Apolipoprotein A-Ia (apoa1a), Danio rerio

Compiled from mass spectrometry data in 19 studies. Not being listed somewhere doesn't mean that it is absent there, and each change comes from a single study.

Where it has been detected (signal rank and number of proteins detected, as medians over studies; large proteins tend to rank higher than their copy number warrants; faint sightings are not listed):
  atrium; rank 29 of 5300 (1 study)
  larval trunk; rank 32 of 5700 (1 study)
  brain; rank 20 of 800 (1 study)
  heart atrium; rank 22 of 830 (1 study)
  heart; rank 29 of 1200 (1 study)
  eye; rank 43 of 1700 (2 studies, 28 to 58)
  ventricle; rank 94 of 5000 (1 study)
  testis; rank 51 of 1100 (1 study)
  liver; rank 150 of 3000 (2 studies, 80 to 220)
  heart ventricle; rank 65 of 440 (1 study)
  gastrointestinal tract; rank 130 of 1700 (1 study)
  retina; rank 120 of 1300 (1 study)
  embryo; rank 230 of 4100 (2 studies, 17 to 450)
  medulla oblongata; rank 150 of 580 (1 study)
  larva; rank 240 of 1300 (3 studies, 37 to 260)
  telencephalon; rank 330 of 700 (1 study)
  tectum and habenula; rank 400 of 720 (1 study)
  endothelial cells; rank 1100 of 2000 (1 study)

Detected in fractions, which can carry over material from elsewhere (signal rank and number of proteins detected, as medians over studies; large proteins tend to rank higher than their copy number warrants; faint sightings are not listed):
  retina photoreceptors, outer segments; rank 240 of 1000 (1 study)

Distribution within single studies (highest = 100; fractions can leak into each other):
  fractions of heart ventricle: whole 100